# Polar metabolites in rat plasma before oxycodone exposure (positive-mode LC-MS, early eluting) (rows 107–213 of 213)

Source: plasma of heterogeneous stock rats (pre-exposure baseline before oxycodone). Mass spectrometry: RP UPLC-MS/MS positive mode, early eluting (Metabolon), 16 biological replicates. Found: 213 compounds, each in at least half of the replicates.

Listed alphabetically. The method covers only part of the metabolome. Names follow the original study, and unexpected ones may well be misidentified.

* Glutathione disulfide
* Glycerol 3-phosphate
* Glycerophosphocholine
* Glycerophosphoethanolamine
* Glycine
* Guanidoacetic acid
* Hercynine (tentative)  detected in 13 of 16
* Histamine  detected in 13 of 16
* Homoarginine
* Homocitrulline
* Homostachydrine (tentative)
* Hydroxyasparagine (tentative)
* Hypotaurine
* Hypoxanthine  detected in 14 of 16
* Imidazoleacetic acid
* Imidazolelactic acid
* Imidazolepropionic acid
* Iminodiacetic acid
* Indoleacetylcarnitine (tentative)  detected in 14 of 16
* Indolepropionic acid
* Isocitric acid  detected in 10 of 16
* Isoleucine
* Isoleucylhydroxyproline (tentative)
* Kynurenine
* Leucine
* Leucylhydroxyproline (tentative)
* Lysine
* Maleoylcarnitine
* Methionine
* Methionine sulfone
* Methionine sulfoxide
* Methylguanidine
* Mevalonolactone  detected in 15 of 16
* N,N,N-Trimethyl-alanylproline betaine  detected in 15 of 16
* N,N-Dimethyl-Pro-Pro  detected in 14 of 16
* N,N-Dimethylalanine
* N,N-Dimethylvaline
* N-Acetyl-1-methylhistidine (tentative)
* N-Acetyl-3-methylhistidine (tentative)
* N-Acetylarginine
* N-Acetylaspartylglutamic acid
* N-Acetylcarnosine  detected in 15 of 16
* N-Acetylglucosamine or N-Acetylgalactosamine
* N-Acetylglucosaminylasparagine
* N-Acetylglycine
* N-Acetylhistidine  detected in 15 of 16
* N-Acetylhomocitrulline
* N-Acetylisoputreanine  detected in 10 of 16
* N-Acetylproline  detected in 15 of 16
* N-Acetylputrescine
* N-alpha-Acetylornithine  detected in 12 of 16
* N-Glycolylneuraminic acid  detected in 14 of 16
* N-Methyl-GABA
* N-Methylalanine
* N-Methylproline
* N1-Acetylspermidine or N8-Acetylspermidine
* N1-Methyl-4-pyridone-3-carboxamide
* N2,N2-Dimethylguanosine
* N4-Acetylcytidine
* N6,N6,N6-Trimethyllysine
* N6-Carboxymethyllysine
* N6-Methyllysine
* Nicotinamide
* Nicotinamide riboside
* Nicotinic acid riboside  detected in 14 of 16
* Ophthalmic acid  detected in 14 of 16
* Ornithine
* Oxindole
* Oxindolylalanine
* Phenylacetylglycine
* Phenylalanine
* Phosphate
* Phosphocholine
* Phosphoethanolamine
* Picolinic acid
* Picolinoylglycine  detected in 10 of 16
* Pimelic acid or 3-Methyladipic acid
* Pipecolic acid
* Pro-Hyp-Pro
* Proline
* Prolylglycine
* Pyridoxamine  detected in 14 of 16
* S-Carboxymethylcysteine  detected in 14 of 16
* S-Methylcysteine sulfoxide
* S-Methylmethionine  detected in 12 of 16
* S-Sulfocysteine
* Sarcosine
* Serine
* Serotonin
* Spermidine
* Stachydrine
* Taurine
* Taurocyamine  detected in 13 of 16
* Thiamine
* Thiamine monophosphate
* Thioproline
* Threonine
* Tiglylcarnitine  detected in 11 of 16
* Tiglylglycine  detected in 8 of 16
* trans-4-Hydroxyproline
* Trigonelline
* Trimethylamine N-oxide
* Tryptophan
* Tyrosine
* Urea
* Valine  detected in 15 of 16
* Xanthurenic acid